**Glycine max LOC100788642 (WD_REPEATS_REGION domain-containing protein)**

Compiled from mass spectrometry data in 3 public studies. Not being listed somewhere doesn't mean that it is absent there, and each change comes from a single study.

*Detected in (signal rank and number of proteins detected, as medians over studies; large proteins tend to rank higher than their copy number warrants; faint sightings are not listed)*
* root — no. 290 of 5500 (1 study)
* miso (microbial community with Glycine max) — no. 470 of 1200 (1 study)
* radicle — no. 1400 of 3100 (1 study)